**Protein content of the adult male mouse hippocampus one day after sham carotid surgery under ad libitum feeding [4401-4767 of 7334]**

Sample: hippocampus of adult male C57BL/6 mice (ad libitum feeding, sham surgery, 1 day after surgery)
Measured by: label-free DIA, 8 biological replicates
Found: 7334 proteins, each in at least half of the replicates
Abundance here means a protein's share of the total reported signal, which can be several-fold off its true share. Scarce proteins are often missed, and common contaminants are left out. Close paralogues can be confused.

4401. Ctif  18 ppm
4402. Ube2h  18 ppm
4403. Gatad2b  18 ppm
4404. Atg16l1  18 ppm
4405. Plekha1  18 ppm
4406. Faim2  18 ppm
4407. Galnt16  18 ppm
4408. Irs2  18 ppm
4409. Ip6k1  18 ppm
4410. Mrps25  18 ppm
4411. Nyap2  18 ppm
4412. Ctdp1  18 ppm
4413. Kctd6  18 ppm
4414. Selenom  18 ppm
4415. Fam241b  18 ppm, seen in 6 of 8
4416. Glipr2  18 ppm
4417. Sgsm2  18 ppm
4418. Phldb1  18 ppm
4419. Phf5a  18 ppm
4420. Pcyt1b  18 ppm
4421. Snx18  18 ppm
4422. Clec16a  18 ppm
4423. Prpf31  18 ppm
4424. Ttc4  18 ppm, seen in 6 of 8
4425. Glcci1  18 ppm
4426. Wdr45b  18 ppm
4427. Rasgef1a  18 ppm
4428. Ferry3  18 ppm
4429. Atrx  18 ppm
4430. Zdhhc17  18 ppm
4431. Meak7  18 ppm
4432. Ptcd1  18 ppm
4433. Gabra2  18 ppm
4434. Tbk1  18 ppm
4435. Osgep  18 ppm
4436. Serinc1  18 ppm
4437. Dnajb12  18 ppm
4438. Mmgt1  18 ppm
4439. Tmem9b  18 ppm
4440. Snrk  18 ppm
4441. Lbr  18 ppm
4442. Ddrgk1  18 ppm
4443. Armh3  18 ppm
4444. Nr2f1  18 ppm, seen in 7 of 8
4445. Impdh1  18 ppm
4446. Dcaf6  18 ppm
4447. Fam217b  18 ppm
4448. Zc3h4  18 ppm
4449. Cacna1i  18 ppm
4450. Ppp1r3g  18 ppm
4451. Col18a1  18 ppm
4452. H1-1  18 ppm
4453. Agtpbp1  17 ppm
4454. Serpinc1  17 ppm
4455. Mrpl18  17 ppm
4456. Ppig  17 ppm
4457. Polr2c  17 ppm
4458. Flnc  17 ppm
4459. Man1a2  17 ppm
4460. Plrg1  17 ppm
4461. Smarce1  17 ppm
4462. Ttc3  17 ppm
4463. Q8VE95 UPF0598 protein C8orf82 homolog  17 ppm
4464. Mfn1  17 ppm
4465. Kcnn2  17 ppm
4466. Col6a1  17 ppm
4467. Nudt17  17 ppm
4468. Nt5c1a  17 ppm
4469. Tubgcp4  17 ppm
4470. Ipcef1  17 ppm
4471. Phactr3  17 ppm
4472. Fhl2  17 ppm
4473. Tmcc1  17 ppm
4474. Pdlim4  17 ppm
4475. Nova1  17 ppm
4476. Nat8l  17 ppm
4477. Mfap1a/Mfap1b  17 ppm
4478. Otud7a  17 ppm
4479. Lrrc4  17 ppm
4480. Mrps24  17 ppm
4481. Ano6  17 ppm
4482. Samd14  17 ppm
4483. Speg  17 ppm
4484. Magi3  17 ppm
4485. Nkiras1  17 ppm
4486. Scn3b  17 ppm
4487. Thumpd3  17 ppm
4488. Flrt2  17 ppm
4489. Bltp1  17 ppm
4490. Mvd  17 ppm
4491. Astn2  17 ppm
4492. Crppa  17 ppm
4493. Prp4k  17 ppm
4494. Lrba  17 ppm
4495. Dock1  17 ppm
4496. Strip2  17 ppm
4497. Smarca5  17 ppm
4498. Apoa4  17 ppm, seen in 6 of 8
4499. Coro6  17 ppm
4500. Ntpcr  17 ppm
4501. Tp53bp2  17 ppm
4502. Scn3a  17 ppm
4503. Nudt18  17 ppm
4504. Faf1  17 ppm
4505. Riok3  17 ppm
4506. Ttc39b  17 ppm
4507. Adcy6  17 ppm
4508. Akap11  17 ppm
4509. Ly6c1  17 ppm
4510. Rad23a  17 ppm
4511. Tbc1d23  17 ppm
4512. Rbm10  17 ppm
4513. Tesc  17 ppm
4514. Cdk16  17 ppm
4515. Cast  17 ppm
4516. Septin10  17 ppm
4517. Ptprt  17 ppm
4518. Rrp12  17 ppm
4519. Rabl3  17 ppm, seen in 6 of 8
4520. Slc4a5  17 ppm, seen in 7 of 8
4521. Ca5b  17 ppm
4522. Acot8  17 ppm
4523. Ylpm1  17 ppm
4524. Hdac1  17 ppm
4525. Nudcd1  17 ppm
4526. Mios  17 ppm
4527. Alkbh6  17 ppm
4528. Gucy1a1  17 ppm
4529. Pdcl3  17 ppm
4530. Cnnm3  17 ppm
4531. Lemd3  17 ppm
4532. Sf3a2  17 ppm
4533. Rps6kb1  17 ppm
4534. Dop1a  17 ppm
4535. Arrb2  17 ppm
4536. Igf2r  17 ppm
4537. Cav1  17 ppm
4538. Nudt19  17 ppm
4539. Cog6  17 ppm
4540. Nup153  17 ppm
4541. Gna12  17 ppm
4542. Chtop  17 ppm
4543. Faxc  17 ppm
4544. Pnpla6  17 ppm
4545. Itgb2  17 ppm
4546. Klhl9  17 ppm
4547. Hars2  17 ppm
4548. Hycc1  17 ppm
4549. Pbxip1  17 ppm
4550. Frmd8  17 ppm
4551. Prune2  17 ppm
4552. Gadd45gip1  17 ppm
4553. Tmem143  17 ppm
4554. Hcn4  17 ppm
4555. Lrrtm4  17 ppm
4556. Rims3  17 ppm
4557. Itpkb  17 ppm
4558. Frmpd4  17 ppm
4559. Mturn  17 ppm
4560. Tbl1xr1  17 ppm
4561. Tp53rkb  17 ppm
4562. Angel2  17 ppm
4563. Bag1  17 ppm, seen in 6 of 8
4564. Itpk1  17 ppm
4565. Arhgdib  17 ppm
4566. Memo1  17 ppm
4567. P33monox  17 ppm
4568. Tle4  17 ppm
4569. Stmn3  17 ppm
4570. Otub2  17 ppm
4571. Slc9a7  17 ppm
4572. Dph2  17 ppm
4573. Nudcd2  17 ppm
4574. Znfx1  17 ppm
4575. Alg11  17 ppm
4576. Ubxn2b  17 ppm
4577. Wdr17  17 ppm
4578. Ears2  17 ppm
4579. Cavin2  17 ppm
4580. Wdr5  17 ppm
4581. Mien1  17 ppm, seen in 5 of 8
4582. Sdhaf2  17 ppm
4583. Htatsf1  17 ppm
4584. Arhgap17  17 ppm
4585. Rgl1  17 ppm, seen in 6 of 8
4586. Dnajc9  17 ppm
4587. Dpy19l1  16 ppm
4588. Cherp  16 ppm
4589. Thnsl2  16 ppm
4590. Ubac2  16 ppm
4591. Abcc8  16 ppm
4592. Fn1  16 ppm
4593. Rbm4  16 ppm
4594. Cnot4  16 ppm
4595. Nup133  16 ppm
4596. Qtrt1  16 ppm
4597. Epha5  16 ppm
4598. Dhx38  16 ppm
4599. Spin1  16 ppm
4600. Tlcd3b  16 ppm
4601. Clcn2  16 ppm
4602. R3hdm2  16 ppm
4603. Znf326  16 ppm
4604. Dusp15  16 ppm
4605. Xrn1  16 ppm
4606. Lrch1  16 ppm
4607. Agbl4  16 ppm
4608. Gemin5  16 ppm
4609. Smyd3  16 ppm
4610. Zw10  16 ppm
4611. Atg13  16 ppm
4612. Lrfn3  16 ppm
4613. Mrps15  16 ppm
4614. H1f10  16 ppm
4615. Nxn  16 ppm
4616. Gpr162  16 ppm
4617. Q9CPS8 Small membrane A-kinase anchor protein  16 ppm
4618. Spata2  16 ppm
4619. Ngly1  16 ppm
4620. Itga1  16 ppm
4621. Gpr37  16 ppm
4622. Golph3  16 ppm
4623. Mdga2  16 ppm
4624. Fmo1  16 ppm
4625. Ston2  16 ppm
4626. Ptpn3  16 ppm
4627. Gria4  16 ppm
4628. Tmsb15b1  16 ppm, seen in 5 of 8
4629. Polr2i  16 ppm
4630. Hmbs  16 ppm
4631. Sdf2  16 ppm
4632. Dpcd  16 ppm
4633. Wnk3  16 ppm
4634. Kndc1  16 ppm
4635. Srsf6  16 ppm
4636. Acot1  16 ppm
4637. Cds1  16 ppm
4638. Sidt1  16 ppm
4639. Ddx3y  16 ppm
4640. Dtd2  16 ppm
4641. Mrpl48  16 ppm
4642. Lmf1  16 ppm
4643. Bok  16 ppm
4644. Ntng2  16 ppm
4645. Larp4b  16 ppm
4646. Ptprm  16 ppm
4647. Mri1  16 ppm
4648. Smg9  16 ppm
4649. Ssh2  16 ppm
4650. Rprd2  16 ppm
4651. Otud7b  16 ppm
4652. Mta3  16 ppm
4653. Mybbp1a  16 ppm
4654. Ppm1l  16 ppm
4655. Rhbdd2  16 ppm
4656. Wars2  16 ppm
4657. Acbd5  16 ppm
4658. Mfhas1  16 ppm
4659. Msmo1  16 ppm, seen in 7 of 8
4660. Rufy1  16 ppm
4661. Slc18a2  16 ppm
4662. Mia3  16 ppm
4663. Cog1  16 ppm
4664. Adck5  16 ppm
4665. Slc7a2  16 ppm
4666. Slc25a32  16 ppm
4667. Panx2  16 ppm
4668. Camta2  16 ppm
4669. Sowaha  16 ppm
4670. Kcnc2  16 ppm
4671. B4gat1  16 ppm
4672. Cda  16 ppm
4673. Lyst  16 ppm
4674. Fndc3a  16 ppm
4675. Plin4  16 ppm
4676. Txnl4a  16 ppm
4677. Pdzd8  16 ppm
4678. Gabarapl1  16 ppm, seen in 7 of 8
4679. Psd2  16 ppm
4680. Ube2e2  16 ppm
4681. Peak1  16 ppm
4682. Wdr24  16 ppm
4683. Prmt7  16 ppm
4684. Ano10  16 ppm
4685. Polr2e  16 ppm
4686. Sorbs3  16 ppm
4687. Gorasp1  16 ppm
4688. Slc25a13  16 ppm
4689. Ptprn  16 ppm
4690. Phf14  16 ppm
4691. Lpp  16 ppm
4692. Sash1  16 ppm
4693. Stn1  16 ppm
4694. Ppil1  16 ppm
4695. Msto1  16 ppm
4696. Pak1ip1  16 ppm
4697. Aup1  16 ppm
4698. Pkp3  16 ppm
4699. Tmem132e  16 ppm
4700. Dcun1d3  16 ppm
4701. Nek9  16 ppm
4702. Lipt2  16 ppm
4703. Rpa1  16 ppm
4704. Cpsf2  16 ppm
4705. Lama4  15 ppm
4706. Ggact  15 ppm
4707. Pkp2  15 ppm
4708. Col4a1  15 ppm, seen in 5 of 8
4709. Ag2  15 ppm
4710. Tmem177  15 ppm
4711. Fam3c  15 ppm
4712. Arap2  15 ppm
4713. Grn  15 ppm, seen in 7 of 8
4714. Zpr1  15 ppm
4715. Ryr3  15 ppm
4716. Ahsg  15 ppm
4717. Jcad  15 ppm
4718. Dcxr  15 ppm
4719. Qrich1  15 ppm, seen in 7 of 8
4720. Npl  15 ppm
4721. Gab1  15 ppm
4722. Slitrk2  15 ppm
4723. Ddx19b  15 ppm
4724. Slc25a24  15 ppm
4725. Rnf13  15 ppm
4726. C4b  15 ppm
4727. Bltp2  15 ppm
4728. Fbxl18  15 ppm
4729. Ttc19  15 ppm
4730. Lsm14b  15 ppm
4731. Bckdk  15 ppm
4732. Nsg2  15 ppm
4733. Osbpl11  15 ppm
4734. Kifc2  15 ppm
4735. Ogfod1  15 ppm
4736. Zfyve28  15 ppm
4737. Supt6h  15 ppm
4738. Acad12  15 ppm
4739. Zc3h7b  15 ppm
4740. Dffa  15 ppm
4741. Creg2  15 ppm, seen in 6 of 8
4742. Mrps31  15 ppm
4743. Epb41  15 ppm
4744. Syne2  15 ppm
4745. Sgpl1  15 ppm
4746. Adarb1  15 ppm
4747. Rbm42  15 ppm
4748. Lsm14a  15 ppm
4749. Nup54  15 ppm
4750. F2  15 ppm, seen in 7 of 8
4751. Dock11  15 ppm
4752. Ddx21  15 ppm
4753. Cpq  15 ppm
4754. Nudt14  15 ppm
4755. Nol9  15 ppm, seen in 7 of 8
4756. Wwc2  15 ppm
4757. Tacc2  15 ppm
4758. Atp11b  15 ppm
4759. Qsox1  15 ppm
4760. Hdhd5  15 ppm
4761. Golga3  15 ppm
4762. Coq5  15 ppm
4763. Lss  15 ppm
4764. Map4k5  15 ppm
4765. Wbp11  15 ppm
4766. Castor2  15 ppm
4767. Ccdc88a  15 ppm